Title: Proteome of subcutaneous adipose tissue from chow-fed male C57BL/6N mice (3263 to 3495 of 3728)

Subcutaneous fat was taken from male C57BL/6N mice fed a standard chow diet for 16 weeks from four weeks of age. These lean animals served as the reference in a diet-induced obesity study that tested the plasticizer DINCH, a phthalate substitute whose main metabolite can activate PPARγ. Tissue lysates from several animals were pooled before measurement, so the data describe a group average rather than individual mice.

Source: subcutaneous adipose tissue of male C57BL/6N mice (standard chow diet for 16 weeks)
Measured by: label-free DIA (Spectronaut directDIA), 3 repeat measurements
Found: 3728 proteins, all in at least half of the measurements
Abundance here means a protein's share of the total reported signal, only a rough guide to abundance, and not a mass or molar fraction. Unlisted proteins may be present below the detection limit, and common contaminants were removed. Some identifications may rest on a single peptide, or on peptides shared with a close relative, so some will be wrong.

rank	symbol	protein id	protein name	abundance (ppm)	found in
3263	Rnf2	Q9CQJ4	E3 ubiquitin-protein ligase RING2	7.5	3/3
3264	Snrpc	Q62241	U1 small nuclear ribonucleoprotein C	7.5	3/3
3265	Vldlr	P98156	Very low-density lipoprotein receptor	7.5	3/3
3266	Cdipt	Q8VDP6	CDP-diacylglycerol--inositol 3-phosphatidyltransferase	7.5	3/3
3267	Chd4	Q6PDQ2	Chromodomain-helicase-DNA-binding protein 4	7.5	3/3
3268	Dnajb12	Q9QYI4	DnaJ homolog subfamily B member 12	7.4	3/3
3269	Dcakd	Q8BHC4	Dephospho-CoA kinase domain-containing protein	7.4	2/3
3270	Fmr1	P35922	Fragile X messenger ribonucleoprotein 1	7.4	3/3
3271	Edc4	Q3UJB9	Enhancer of mRNA-decapping protein 4	7.4	3/3
3272	Gcat	O88986	2-amino-3-ketobutyrate coenzyme A ligase, mitochondrial	7.4	3/3
3273	Fstl1	Q62356	Follistatin-related protein 1	7.4	3/3
3274	Pde11a	P0C1Q2	Dual 3',5'-cyclic-AMP and -GMP phosphodiesterase 11A	7.4	2/3
3275	Fgf1	P61148	Fibroblast growth factor 1	7.4	2/3
3276	Vrk1	Q80X41	Serine/threonine-protein kinase VRK1	7.4	3/3
3277	Tbc1d5	Q80XQ2	TBC1 domain family member 5	7.4	3/3
3278	Prkacb	P68181	cAMP-dependent protein kinase catalytic subunit beta	7.4	3/3
3279	Ckmt1	P30275	Creatine kinase U-type, mitochondrial	7.4	3/3
3280	Xrcc1	Q60596	DNA repair protein XRCC1	7.4	3/3
3281	Atpaf1	Q811I0	ATP synthase mitochondrial F1 complex assembly factor 1	7.4	3/3
3282	Zc3h4	Q6ZPZ3	Zinc finger CCCH domain-containing protein 4	7.4	3/3
3283	Rp2	Q9EPK2	Protein XRP2	7.4	3/3
3284	Nucb1	Q02819	Nucleobindin-1	7.3	3/3
3285	P01786	P01786	Ig heavy chain V region MOPC 47A	7.3	3/3
3286	Rbck1	Q9WUB0	RanBP-type and C3HC4-type zinc finger-containing protein 1	7.3	2/3
3287	Nup35	Q8R4R6	Nucleoporin NUP35	7.3	3/3
3288	Nup50	Q9JIH2	Nuclear pore complex protein Nup50	7.3	3/3
3289	Rpe	Q8VEE0	Ribulose-phosphate 3-epimerase	7.3	3/3
3290	Nob1	Q8BW10	RNA-binding protein NOB1	7.3	2/3
3291	Acap2	Q6ZQK5	Arf-GAP with coiled-coil, ANK repeat and PH domain-containing protein 2	7.3	3/3
3292	Adgrf5	G5E8Q8	Adhesion G protein-coupled receptor F5	7.3	2/3
3293	Mt2	P02798	Metallothionein-2	7.3	3/3
3294	Gpam	Q61586	Glycerol-3-phosphate acyltransferase 1, mitochondrial	7.3	3/3
3295	Phactr4	Q501J7	Phosphatase and actin regulator 4	7.2	3/3
3296	Shfl	Q8CAK3	Shiftless antiviral inhibitor of ribosomal frameshifting protein homolog	7.2	3/3
3297	Poglut3	G5E897	Protein O-glucosyltransferase 3	7.2	3/3
3298	Nfkbia	Q9Z1E3	NF-kappa-B inhibitor alpha	7.2	3/3
3299	Fbxo4	Q8CHQ0	F-box only protein 4	7.2	2/3
3300	Hspb9	Q9DAM3	Heat shock protein beta-9	7.2	2/3
3301	Lrrc40	Q9CRC8	Leucine-rich repeat-containing protein 40	7.2	3/3
3302	Slmap	Q3URD3	Sarcolemmal membrane-associated protein	7.2	3/3
3303	Plscr4	P58196	Phospholipid scramblase 4	7.2	3/3
3304	Tm9sf3	Q9ET30	Transmembrane 9 superfamily member 3	7.2	2/3
3305	Ptrh2	Q8R2Y8	Peptidyl-tRNA hydrolase 2, mitochondrial	7.1	3/3
3306	Aldh16a1	Q571I9	Aldehyde dehydrogenase family 16 member A1	7.1	3/3
3307	Wdsub1	Q9D0I6	WD repeat, SAM and U-box domain-containing protein 1	7.1	3/3
3308	Rcn1	Q05186	Reticulocalbin-1	7.1	3/3
3309	Tmed9	Q99KF1	Transmembrane emp24 domain-containing protein 9	7.1	3/3
3310	Qprt	Q91X91	Nicotinate-nucleotide pyrophosphorylase [carboxylating]	7.1	2/3
3311	Plekhf2	Q91WB4	Pleckstrin homology domain-containing family F member 2	7.1	3/3
3312	Trim21	Q62191	E3 ubiquitin-protein ligase TRIM21	7.1	2/3
3313	Lpcat3	Q91V01	Lysophospholipid acyltransferase 5	7.1	3/3
3314	Spg21	Q9CQC8	Maspardin	7.1	3/3
3315	Irf2bpl	Q8K3X4	Probable E3 ubiquitin-protein ligase IRF2BPL	7	3/3
3316	Zmpste24	Q80W54	CAAX prenyl protease 1 homolog	7	3/3
3317	Arpp19	P56212	cAMP-regulated phosphoprotein 19	7	2/3
3318	Cc2d1a	Q8K1A6	Coiled-coil and C2 domain-containing protein 1A	7	3/3
3319	Ciao1	Q99KN2	Probable cytosolic iron-sulfur protein assembly protein CIAO1	7	3/3
3320	Lrch3	Q8BVU0	DISP complex protein LRCH3	7	3/3
3321	Dnajb2	Q9QYI5	DnaJ homolog subfamily B member 2	7	3/3
3322	Tomm40	Q9QYA2	Mitochondrial import receptor subunit TOM40 homolog	7	3/3
3323	Pdp1	Q3UV70	[Pyruvate dehydrogenase [acetyl-transferring]]-phosphatase 1, mitochondrial	6.9	3/3
3324	Akap10	O88845	A-kinase anchor protein 10, mitochondrial	6.9	2/3
3325	Rai14	Q9EP71	Ankycorbin	6.9	3/3
3326	Mtmr9	Q9Z2D0	Myotubularin-related protein 9	6.9	2/3
3327	Usp7	Q6A4J8	Ubiquitin carboxyl-terminal hydrolase 7	6.9	3/3
3328	Dynlt3	P56387	Dynein light chain Tctex-type 3	6.9	3/3
3329	Zhx2	Q8C0C0	Zinc fingers and homeoboxes protein 2	6.9	3/3
3330	Stx6	Q9JKK1	Syntaxin-6	6.9	2/3
3331	Trpc6	Q61143	Short transient receptor potential channel 6	6.9	3/3
3332	Tbl2	Q9R099	Transducin beta-like protein 2	6.9	3/3
3333	Thyn1	Q91YJ3	Thymocyte nuclear protein 1	6.9	2/3
3334	Cds2	Q99L43	Phosphatidate cytidylyltransferase 2	6.9	3/3
3335	Smarca2	Q6DIC0	SWI/SNF-related matrix-associated actin-dependent regulator of chromatin subfamily A member 2	6.9	3/3
3336	Rad50	P70388	DNA repair protein RAD50	6.8	3/3
3337	Dcun1d1	Q9QZ73	DCN1-like protein 1	6.8	3/3
3338	Ppp1r8	Q8R3G1	Nuclear inhibitor of protein phosphatase 1	6.8	3/3
3339	Mrps31	Q61733	Small ribosomal subunit protein mS31	6.8	2/3
3340	Tmem192	Q9CXT7	Transmembrane protein 192	6.8	2/3
3341	Rnf31	Q924T7	E3 ubiquitin-protein ligase RNF31	6.8	3/3
3342	Epb41l3	Q9WV92	Band 4.1-like protein 3	6.7	3/3
3343	Ssc5d	Q8BV57	Soluble scavenger receptor cysteine-rich domain-containing protein SSC5D	6.7	3/3
3344	Dvl3	Q61062	Segment polarity protein dishevelled homolog DVL-3	6.7	3/3
3345	Tmed2	Q9R0Q3	Transmembrane emp24 domain-containing protein 2	6.7	3/3
3346	Mta2	Q9R190	Metastasis-associated protein MTA2	6.7	3/3
3347	Lrrc25	Q8K1T1	Leucine-rich repeat-containing protein 25	6.7	3/3
3348	Rnase4	Q9JJH1	Ribonuclease 4	6.7	2/3
3349	Eif1a	Q60872	Eukaryotic translation initiation factor 1A	6.7	3/3
3350	Tspo	P50637	Translocator protein	6.7	3/3
3351	Dnajc11	Q5U458	DnaJ homolog subfamily C member 11	6.7	3/3
3352	Ebp	P70245	3-beta-hydroxysteroid-Delta(8),Delta(7)-isomerase	6.7	2/3
3353	Mthfs	Q9D110	5-formyltetrahydrofolate cyclo-ligase	6.6	3/3
3354	Bcl10	Q9Z0H7	B-cell lymphoma/leukemia 10	6.6	3/3
3355	Cnot3	Q8K0V4	CCR4-NOT transcription complex subunit 3	6.6	3/3
3356	Ptk2	P34152	Focal adhesion kinase 1	6.6	3/3
3357	Znf326	O88291	DBIRD complex subunit ZNF326	6.6	3/3
3358	Plxna1	P70206	Plexin-A1	6.6	3/3
3359	Q6PIU9	Q6PIU9	Uncharacterized protein FLJ45252 homolog	6.6	3/3
3360	Nubp2	Q9R061	Cytosolic Fe-S cluster assembly factor NUBP2	6.6	3/3
3361	Sh3pxd2a	O89032	SH3 and PX domain-containing protein 2A	6.6	3/3
3362	Smc3	Q9CW03	Structural maintenance of chromosomes protein 3	6.6	3/3
3363	Arhgef12	Q8R4H2	Rho guanine nucleotide exchange factor 12	6.5	3/3
3364	Oxnad1	Q8VE38	Oxidoreductase NAD-binding domain-containing protein 1	6.5	3/3
3365	P2rx4	Q9JJX6	P2X purinoceptor 4	6.5	2/3
3366	Ktn1	Q61595	Kinectin	6.5	3/3
3367	Dkc1	Q9ESX5	H/ACA ribonucleoprotein complex subunit DKC1	6.5	3/3
3368	Top1	Q04750	DNA topoisomerase 1	6.5	2/3
3369	Ap1s1	P61967	AP-1 complex subunit sigma-1A	6.5	3/3
3370	Unc119	Q9Z2R6	Protein unc-119 homolog A	6.5	3/3
3371	Rbks	Q8R1Q9	Ribokinase	6.4	2/3
3372	Efemp2	Q9WVJ9	EGF-containing fibulin-like extracellular matrix protein 2	6.4	3/3
3373	Cnnm3	Q32NY4	Metal transporter CNNM3	6.4	3/3
3374	Parp10	Q8CIE4	Protein mono-ADP-ribosyltransferase PARP10	6.4	2/3
3375	Naa50	Q6PGB6	N-alpha-acetyltransferase 50	6.4	3/3
3376	Rab3a	P63011	Ras-related protein Rab-3A	6.4	3/3
3377	Q8C3W1	Q8C3W1	Uncharacterized protein C1orf198 homolog	6.4	2/3
3378	Anp32e	P97822	Acidic leucine-rich nuclear phosphoprotein 32 family member E	6.3	2/3
3379	Reps2	Q80XA6	RalBP1-associated Eps domain-containing protein 2	6.3	3/3
3380	Ranbp9	P69566	Ran-binding protein 9	6.3	3/3
3381	Trip12	G5E870	E3 ubiquitin-protein ligase TRIP12	6.3	3/3
3382	Cep170	Q6A065	Centrosomal protein of 170 kDa	6.3	2/3
3383	Sart1	Q9Z315	U4/U6.U5 tri-snRNP-associated protein 1	6.3	3/3
3384	Ighv3-6	P18531	Ig heavy chain V region 3-6	6.2	3/3
3385	Tnip1	Q9WUU8	TNFAIP3-interacting protein 1	6.2	3/3
3386	Mtarc1	Q9CW42	Mitochondrial amidoxime-reducing component 1	6.2	3/3
3387	Hpgd	Q8VCC1	15-hydroxyprostaglandin dehydrogenase [NAD(+)]	6.2	2/3
3388	Sh3bp5l	Q99LH9	SH3 domain-binding protein 5-like	6.2	3/3
3389	Parvb	Q9ES46	Beta-parvin	6.2	2/3
3390	Zcchc8	Q9CYA6	Zinc finger CCHC domain-containing protein 8	6.1	2/3
3391	Rab8b	P61028	Ras-related protein Rab-8B	6.1	3/3
3392	Agrn	A2ASQ1	Agrin	6.1	2/3
3393	Myh14	Q6URW6	Myosin-14	6.1	3/3
3394	Hemk2	Q6SKR2	Methyltransferase HEMK2	6.1	3/3
3395	Ufsp2	Q99K23	Ufm1-specific protease 2	6.1	2/3
3396	Epn2	Q8CHU3	Epsin-2	6.1	3/3
3397	Pdcd5	P56812	Programmed cell death protein 5	6.1	3/3
3398	Mvk	Q9R008	Mevalonate kinase	6.1	3/3
3399	Bloc1s5	Q8R015	Biogenesis of lysosome-related organelles complex 1 subunit 5	6.1	3/3
3400	Acbd5	Q5XG73	Acyl-CoA-binding domain-containing protein 5	6.1	3/3
3401	Cnn2	Q08093	Calponin-2	6	3/3
3402	Ctps1	P70698	CTP synthase 1	6	3/3
3403	Gtpbp1	O08582	GTP-binding protein 1	6	3/3
3404	Cobll1	Q3UMF0	Cordon-bleu protein-like 1	6	3/3
3405	Pip4k2b	Q80XI4	Phosphatidylinositol 5-phosphate 4-kinase type-2 beta	5.9	3/3
3406	Mylk3	Q3UIZ8	Myosin light chain kinase 3	5.9	3/3
3407	Cab39l	Q9DB16	Calcium-binding protein 39-like	5.9	3/3
3408	Ublcp1	Q8BGR9	Ubiquitin-like domain-containing CTD phosphatase 1	5.9	3/3
3409	Commd9	Q8K2Q0	COMM domain-containing protein 9	5.9	2/3
3410	Ppcs	Q8VDG5	Phosphopantothenate--cysteine ligase	5.9	2/3
3411	Sun2	Q8BJS4	SUN domain-containing protein 2	5.8	3/3
3412	Gstt3	Q99L20	Glutathione S-transferase theta-3	5.8	3/3
3413	Cstf2	Q8BIQ5	Cleavage stimulation factor subunit 2	5.8	2/3
3414	Mrpl50	Q8VDT9	Large ribosomal subunit protein mL50	5.8	2/3
3415	Stk3	Q9JI10	Serine/threonine-protein kinase 3	5.8	3/3
3416	Cpsf2	O35218	Cleavage and polyadenylation specificity factor subunit 2	5.8	2/3
3417	Fyco1	Q8VDC1	FYVE and coiled-coil domain-containing protein 1	5.8	3/3
3418	Opa3	Q505D7	Optic atrophy 3 protein homolog	5.7	2/3
3419	Inpp5a	Q7TNC9	Inositol polyphosphate-5-phosphatase A	5.7	3/3
3420	Rbms1	Q91W59	RNA-binding motif, single-stranded-interacting protein 1	5.7	2/3
3421	Trappc4	Q9ES56	Trafficking protein particle complex subunit 4	5.7	3/3
3422	Cox17	P56394	Cytochrome c oxidase copper chaperone	5.7	2/3
3423	Alkbh5	Q3TSG4	RNA demethylase ALKBH5	5.7	3/3
3424	Serpina3c	P29621	Serine protease inhibitor A3C	5.7	2/3
3425	Ckap4	Q8BMK4	Cytoskeleton-associated protein 4	5.7	3/3
3426	Fahd1	Q8R0F8	Oxaloacetate tautomerase FAHD1, mitochondrial	5.6	3/3
3427	Sh3bp1	P55194	SH3 domain-binding protein 1	5.6	3/3
3428	Cfap43	E9Q7R9	Cilia- and flagella-associated protein 43	5.6	3/3
3429	Dhx32	Q8BZS9	Putative pre-mRNA-splicing factor ATP-dependent RNA helicase DHX32	5.6	3/3
3430	Rcbtb2	Q99LJ7	RCC1 and BTB domain-containing protein 2	5.6	2/3
3431	Rasip1	Q3U0S6	Ras-interacting protein 1	5.6	3/3
3432	Nup155	Q99P88	Nuclear pore complex protein Nup155	5.6	3/3
3433	Yipf5	Q9EQQ2	Protein YIPF5	5.6	3/3
3434	Uba7	Q9DBK7	Ubiquitin-like modifier-activating enzyme 7	5.5	2/3
3435	Tom1l1	Q923U0	TOM1-like protein 1	5.5	2/3
3436	Dnajc5	P60904	DnaJ homolog subfamily C member 5	5.5	3/3
3437	Mtif2	Q91YJ5	Translation initiation factor IF-2, mitochondrial	5.5	3/3
3438	Pawr	Q925B0	PRKC apoptosis WT1 regulator protein	5.5	3/3
3439	Mov10l1	Q99MV5	RNA helicase Mov10l1	5.5	2/3
3440	Ctdp1	Q7TSG2	RNA polymerase II subunit A C-terminal domain phosphatase	5.5	3/3
3441	Cd14	P10810	Monocyte differentiation antigen CD14	5.5	2/3
3442	Elmo2	Q8BHL5	Engulfment and cell motility protein 2	5.5	2/3
3443	Rabgef1	Q9JM13	Rab5 GDP/GTP exchange factor	5.5	2/3
3444	Wasl	Q91YD9	Actin nucleation-promoting factor WASL	5.5	2/3
3445	Ndufaf5	A2APY7	Arginine-hydroxylase NDUFAF5, mitochondrial	5.5	3/3
3446	Kif13a	Q9EQW7	Kinesin-like protein KIF13A	5.5	3/3
3447	Pfdn6	Q03958	Prefoldin subunit 6	5.5	3/3
3448	Ilf3	Q9Z1X4	Interleukin enhancer-binding factor 3	5.5	2/3
3449	Pex16	Q91XC9	Peroxisomal membrane protein PEX16	5.5	2/3
3450	Etfrf1	Q91V16	Electron transfer flavoprotein regulatory factor 1	5.5	3/3
3451	Ptk2b	Q9QVP9	Protein-tyrosine kinase 2-beta	5.4	3/3
3452	Basp1	Q91XV3	Brain acid soluble protein 1	5.4	3/3
3453	Hectd3	Q3U487	E3 ubiquitin-protein ligase HECTD3	5.4	2/3
3454	Ptgr1	Q91YR9	Prostaglandin reductase 1	5.4	2/3
3455	Phc3	Q8CHP6	Polyhomeotic-like protein 3	5.4	3/3
3456	Rpl24	Q8BP67	Large ribosomal subunit protein eL24	5.4	3/3
3457	Man2a1	P27046	Alpha-mannosidase 2	5.4	2/3
3458	Cd74	P04441	H-2 class II histocompatibility antigen gamma chain	5.4	3/3
3459	Pea15	Q62048	Astrocytic phosphoprotein PEA-15	5.4	3/3
3460	Huwe1	Q7TMY8	E3 ubiquitin-protein ligase HUWE1	5.4	3/3
3461	Emilin1	Q99K41	EMILIN-1	5.4	2/3
3462	Abcf3	Q8K268	ATP-binding cassette sub-family F member 3	5.4	3/3
3463	Stk26	Q99JT2	Serine/threonine-protein kinase 26	5.4	2/3
3464	Hspbp1	Q99P31	Hsp70-binding protein 1	5.3	2/3
3465	Tpmt	O55060	Thiopurine S-methyltransferase	5.3	3/3
3466	Nrf1	Q9WU00	Nuclear respiratory factor 1	5.3	2/3
3467	Sdcbp	O08992	Syntenin-1	5.3	3/3
3468	Eif3m	Q99JX4	Eukaryotic translation initiation factor 3 subunit M	5.3	2/3
3469	Negr1	Q80Z24	Neuronal growth regulator 1	5.3	2/3
3470	Yipf3	Q3UDR8	Protein YIPF3	5.3	2/3
3471	Myh7	Q91Z83	Myosin-7	5.3	2/3
3472	A1bg	Q19LI2	Alpha-1B-glycoprotein	5.3	2/3
3473	Ubxn4	Q8VCH8	UBX domain-containing protein 4	5.3	3/3
3474	Pycard	Q9EPB4	Apoptosis-associated speck-like protein containing a CARD	5.2	3/3
3475	Gstm4	Q8R5I6	Glutathione S-transferase Mu 4	5.2	3/3
3476	Ctsl	P06797	Procathepsin L	5.2	3/3
3477	Cd200	O54901	OX-2 membrane glycoprotein	5.2	2/3
3478	Stk38	Q91VJ4	Serine/threonine-protein kinase 38	5.2	2/3
3479	Sec62	Q8BU14	Translocation protein SEC62	5.2	3/3
3480	Sash1	P59808	SAM and SH3 domain-containing protein 1	5.2	3/3
3481	Washc2	Q6PGL7	WASH complex subunit 2	5.1	3/3
3482	Filip1l	Q6P6L0	Filamin A-interacting protein 1-like	5.1	3/3
3483	Heph	Q9Z0Z4	Hephaestin	5.1	2/3
3484	Shc1	P98083	SHC-transforming protein 1	5	3/3
3485	Zc3hc1	Q80YV2	Zinc finger C3HC-type protein 1	5	3/3
3486	Itm2b	O89051	Integral membrane protein 2B	5	2/3
3487	Apoo	Q9DCZ4	MICOS complex subunit Mic26	4.9	2/3
3488	Arl2	Q9D0J4	ADP-ribosylation factor-like protein 2	4.9	2/3
3489	Carm1	Q9WVG6	Histone-arginine methyltransferase CARM1	4.9	2/3
3490	Amacr	O09174	Alpha-methylacyl-CoA racemase	4.9	2/3
3491	Mrps23	Q8VE22	Small ribosomal subunit protein mS23	4.9	2/3
3492	Stxbp5	Q8K400	Syntaxin-binding protein 5	4.9	2/3
3493	Prkd3	Q8K1Y2	Serine/threonine-protein kinase D3	4.9	2/3
3494	Rabep1	O35551	Rab GTPase-binding effector protein 1	4.9	2/3
3495	Rabl6	Q5U3K5	Rab-like protein 6	4.9	3/3